TXNDC9, Thioredoxin domain-containing protein 9 in Bos taurus

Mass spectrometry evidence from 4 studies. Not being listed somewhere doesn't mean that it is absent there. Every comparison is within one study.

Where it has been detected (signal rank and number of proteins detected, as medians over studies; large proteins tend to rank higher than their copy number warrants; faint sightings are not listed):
4-6 cell embryo — #1100 of 1600 (1 study)
MDBK cells (Bos taurus with Caprine alphaherpesvirus 1) — #1500 of 3100 (1 study)
MDBK cells — #1500 of 3100 (1 study)
myoblasts — #2200 of 4800 (1 study)
kidney — #3200 of 5200 (1 study)

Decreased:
conventional differentiation medium vs undifferentiated myoblasts in myoblast medium, in primary bovine myoblast lines derived from skeletal muscle and expanded in culture: 2-fold (n=2)